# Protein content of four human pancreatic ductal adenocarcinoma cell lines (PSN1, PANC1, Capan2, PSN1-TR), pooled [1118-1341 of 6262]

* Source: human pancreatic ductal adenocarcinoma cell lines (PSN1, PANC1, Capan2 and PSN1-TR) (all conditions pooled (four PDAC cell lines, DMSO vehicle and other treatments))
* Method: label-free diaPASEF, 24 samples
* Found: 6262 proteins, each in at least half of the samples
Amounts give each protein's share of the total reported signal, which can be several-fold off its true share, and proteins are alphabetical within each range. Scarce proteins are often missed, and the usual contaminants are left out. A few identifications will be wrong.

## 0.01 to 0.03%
AAMP; ABCF2; ABR; ACAT2; ACO2; ADK; ADPGK; ADSS2; AHCTF1; ALDH9A1; ANXA7; APEH; ARL3; ARPC4; ATE1; ATP2B4; ATP5PB; ATP5PD; ATP6V1E1; ATRX; BCLAF1; BOLA2; BZW2; CCAR2; CCDC47; CDC40; CDC42BPA; CDC42BPB; CERS2.
CHCHD2; CHCHD6; CHLSN; CLINT1; CMSS1; COLGALT1; COMT; COPB2; COPS4; COPS5; COPZ1; CPOX; CRK; CTNNBL1; CUL1; CYB5B; CYB5R3; DAP3; DCHS2; DCXR; DDAH2; DDX19A; DDX23; DDX41; DDX46; DDX47; DECR1; DFFA; DHX30.
DPP3; DPP9; DRAP1; DUSP12; DUT; DYNLT1; EDF1; EIF2AK2; EIF4E; ELP3; EWSR1; EXOSC7; EXOSC9; FAM120A; FAM50A; FARP1; FEN1; FERRY3; FKBP8; FLNC; FLOT1; FSIP2; GBF1; GCDH; GEN1; GMDS; GNAS; GNG12; GSPT1.
GSTK1; GTF2I; GTF3C4; HACD3; HAGH; HEBP2; HSD17B11; HSPBP1; IDH3A; ILVBL; JPT2; KCTD15; KIF2A; KLHL7; LARP1; LNPEP; LNPK; LRRFIP1; LZIC; MAGED2; MAGOHB; MAP3K20; MAP7D1; MBNL1; MCM7; MMUT; MRE11; MSH2; MSH3.
MTA2; MTCL1; MYG1; NAA15; NAA50; NCAPD2; NDUFB4; NDUFS6; NEDD8; NHERF1; NIF3L1; NOC2L; NSUN2; NUP62; NUTF2; OCIAD1; OSBP; OXSR1; PABPN1; PAK4; PC; PCBP1; PCMT1; PCYT1A; PDCD6; PDE12; PEG10; PITPNB; PNPLA6.
PPME1; PPP2R5C; PPP3R1; PRRC2C; PSMD5; PYCR1; RAB10; RAB6A; RABGGTA; RANBP2; RANBP3; RDH14; RING1; RPL7L1; RPS29; RPS6KC1; RRP12; RRP7A; RSL1D1; RUFY1; SAE1; SBF1; SCAMP2; SEC13; SEC31A; SKP1; SMARCC2; SMC1A; SNRPE.
SNU13; SNW1; SOAT1; SPAG9; SRPK1; SRRT; SRSF6; STAT3; STK24; STRN3; TBCE; TFRC; THOC3; TICAM2/TMED7; TIMM44; TJP1; TM9SF3; TMED10; TNPO1; TOMM22; TOR1AIP1; TPP2; TRA2B; TRMT1; TRMT10C; TRMT61A; TSC22D2; TTC1; UBE2V1.
UBL4A; UBQLN1; UBR4; UNC45A; USP10; USP17L15; USP22; UTP25; UTRN; VDAC3; VPS29; VTI1A; WBP11; WDR55; XAB2; YARS2; YKT6; YTHDF1; YTHDF3; ZMPSTE24; ZNF185.